## Neurospora crassa NCU09721 AP complex subunit beta

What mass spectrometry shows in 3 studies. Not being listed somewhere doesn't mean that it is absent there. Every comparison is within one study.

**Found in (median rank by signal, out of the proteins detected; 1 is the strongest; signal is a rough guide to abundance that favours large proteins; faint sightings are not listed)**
mycelium — no. 540 of 3600 (1 study)
conidia — no. 800 of 3600 (1 study)
cultured cells — no. 1200 of 3200 (2 studies, 1000 to 1300)